Title: Polar metabolites in serum from older non-diabetic men, measured by GC-MS

Fasting blood was drawn in 2000–2001 from older men with normal body mass index, triglycerides, HDL and glucose. The serum was stored at –80°C for about 15 years. It was then extracted with chloroform/methanol, and the aqueous (polar) phase was derivatized and analysed by gas chromatography–mass spectrometry. These men served as non-diabetic controls in a case-control study that also compared serum with matched dried blood spots.

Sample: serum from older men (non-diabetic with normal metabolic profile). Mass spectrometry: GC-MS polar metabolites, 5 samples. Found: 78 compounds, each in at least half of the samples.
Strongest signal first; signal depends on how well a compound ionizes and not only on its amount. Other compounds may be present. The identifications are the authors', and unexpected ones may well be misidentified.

1. Urea
2. Glucose
3. Carbonate
4. Lactic acid
5. Cholesterol
6. Glycine
7. Proline
8. Palmitic acid
9. Phosphoric acid
10. Glutamine
11. Uric acid
12. Stearic acid
13. Tryptophan
14. Leucine
15. Ornithine
16. Mannose
17. Glycerol
18. Threonine
19. Myristic acid
20. Linoleic acid
21. Isoleucine
22. Citric acid
23. Valine
24. Phenylalanine
25. Alanine
26. Aminomalonic acid
27. Glutamic acid
28. Pyrophosphate
29. 3-Hydroxybutyric acid
30. alpha-Tocopherol
31. Serine
32. Creatinine
33. Methionine
34. Pyruvic acid
35. 2-Hydroxybutyric acid
36. Tyrosine
37. Palmitoleic acid
38. Cystine
39. Oleic acid
40. 4-Hydroxyproline
41. Cysteine
42. Ribose
43. Inosine
44. Fructose
45. Threonic acid
46. Glycolic acid
47. Methyl phosphate
48. Lauric acid
49. 2-Ketoisocaproic acid
50. Xylitol
51. Capric acid
52. Glycerol 3-phosphate
53. beta-Tocopherol
54. Hypoxanthine
55. Fumaric acid
56. scyllo-Inositol
57. Glyceric acid
58. MG 16:0
59. Arachidonic acid
60. Dodecanol
61. Galacturonic acid
62. Pipecolic acid
63. Heptadecanoic acid
64. 2-Oxoglutaric acid
65. Inositol: detected in 3 of 5
66. Caproic acid
67. Mesoxalic acid
68. Arachidic acid
69. Mannitol
70. Galactonic acid
71. 7beta-Hydroxycholesterol
72. 3,4-Dihydroxybutyric acid
73. Bisphosphoglyceric acid
74. Quinic acid
75. Allantoin
76. Docosanol
77. 5-Hydroxytryptophan
78. 3-Phosphoglyceric acid

Urea and glucose lead the list, followed by carbonate, lactate, glycine, proline, glutamine and the other common amino acids, much as expected for fasting human serum. Cholesterol and free fatty acids such as palmitic and stearic acid also appear, because the method picks up some less polar compounds. Compounds differ in how well they derivatize and ionize, so the ranking only roughly tracks true concentration.